**Saccharomyces cerevisiae VAC8, Vacuolar protein 8 [P39968]**

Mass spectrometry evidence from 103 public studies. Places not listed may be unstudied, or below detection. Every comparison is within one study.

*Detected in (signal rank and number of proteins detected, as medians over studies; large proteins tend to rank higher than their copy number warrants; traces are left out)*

• cultured cells: no. 690 of 3000 (81 studies, middle half 610 to 920)
• meiotic cells: no. 670 of 2600 (1 study)
• colonies: no. 830 of 2500 (1 study)

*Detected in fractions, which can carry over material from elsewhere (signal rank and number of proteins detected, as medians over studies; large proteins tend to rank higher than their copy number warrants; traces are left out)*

• cultured cells, vacuolar membrane: no. 6 of 2600 (1 study)
• cultured cells, carbonate-washed membranes: no. 56 of 2900 (1 study)
• cultured cells, vacuoles: no. 44 of 1600 (4 studies, 21 to 46)
• cultured cells, 6,000 g pellet: no. 180 of 4000 (1 study)
• cultured cells, crude membranes: no. 210 of 3500 (1 study)
• cultured cells, ER membranes, Elo3 immunoisolation: no. 170 of 2100 (1 study)
• cultured cells, 12,000 g pellet: no. 330 of 3600 (1 study)
• cultured cells, insoluble fraction: no. 340 of 3000 (2 studies, 280 to 400)
• cultured cells, 3,000 g pellet: no. 380 of 3900 (1 study)
• cultured cells, mitochondria: no. 430 of 2900 (4 studies, 320 to 590)
• cultured cells, 1,000 g pellet: no. 500 of 3900 (1 study)
• cultured cells, ER membranes, Rtn1 immunoisolation: no. 330 of 1600 (1 study)
• cultured cells, ribosomes: no. 480 of 1900 (1 study)
• cultured cells, nucleus: no. 740 of 3400 (2 studies, 660 to 810)
• cultured cells, 24,000 g pellet: no. 950 of 3400 (1 study)

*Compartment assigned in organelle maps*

• vacuole: yeast cells

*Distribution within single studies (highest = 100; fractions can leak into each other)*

• fractions of cultured cells: carbonate-washed membranes 100, ER membranes, Rtn1 immunoisolation 61, crude membranes 44, whole 20
• fractions of cultured cells: 6,000 g pellet 100, 3,000 g pellet 54, 12,000 g pellet 40, 1,000 g pellet 37, down to cytosol 1

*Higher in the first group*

• nitrogen limitation (C/N 30) vs carbon limitation [Saccharomyces cerevisiae chemostat cultures at dilution rate 0.2 per hour]: 1.4-fold (n=2)
• nitrogen limitation (C/N 50) vs carbon limitation [Saccharomyces cerevisiae chemostat cultures at dilution rate 0.2 per hour]: 1.7-fold (n=2)
• 10 h vs 0 h in sporulation medium [diploid SK1 budding yeast cells]: 1.8-fold (n=3)

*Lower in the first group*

• Hsf1 depletion with Msn2/Msn4 deletion vs wild type, at 37 °C for 60 min [Saccharomyces cerevisiae cells]: 1.5-fold (n=3)
• desiccated and rehydrated soluble fraction vs total lysate [clarified lysate of Saccharomyces cerevisiae BY4742 cells from log-phase culture]: 3.4-fold (n=3)

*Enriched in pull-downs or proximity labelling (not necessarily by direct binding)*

• His-Hsc82 pull-down vs untagged strain pull-down [cobalt-affinity pull-downs from UV-irradiated Saccharomyces cerevisiae W303 cells]: 4.5-fold (n=3)
• His-Hsp90-Bpa pull-down vs untagged strain pull-down [cobalt-affinity pull-downs from UV-irradiated Saccharomyces cerevisiae W303 cells]: 2.8-fold (n=3)
• Phb2-FLAG pull-down vs untagged wild-type control, LDS elution [anti-FLAG pull-downs from lysed mitochondria of Saccharomyces cerevisiae]: 3.3-fold (n=3)
• intermembrane space APEX vs no APEX, wild type [streptavidin pull-downs of biotinylated proteins from isolated mitochondria of Saccharomyces cerevisiae]: quantified only in WT IMS-APEX (n=4)

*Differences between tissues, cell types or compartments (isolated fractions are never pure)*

• Elo3-isolated ER membranes vs whole cell lysate [Saccharomyces cerevisiae cells expressing Elo3 bait grown in SCD complete medium]: 6.9-fold higher (n=3)
• Rtn1-isolated ER membranes vs whole cell lysate [Saccharomyces cerevisiae cells expressing Rtn1 bait grown in SCD complete medium]: 6.2-fold higher (n=3)

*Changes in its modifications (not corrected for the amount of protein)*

• S16 phosphorylation (P39968): 8 days of starvation vs exponential growth, both untreated [Saccharomyces cerevisiae cells grown in SD medium]: 1.9-fold higher (n=3)
• S16 phosphorylation (P39968): heat shock vs exponential growth, both untreated [Saccharomyces cerevisiae cells grown in SD medium]: 2-fold higher (n=3)
• S16 phosphorylation (P39968): starvation vs exponential growth [Saccharomyces cerevisiae BY4741 cells]: 2.6-fold higher (n=2)
• S18 phosphorylation (P39968): 8 days of starvation vs exponential growth, both untreated [Saccharomyces cerevisiae cells grown in SD medium]: quantified only in day 8 untreated (n=3)
• S527 phosphorylation (P39968): nitrogen starvation vs exponential growth, wild type [Saccharomyces cerevisiae wild-type cells grown in synthetic dextrose complete medium]: 13-fold higher (n=6)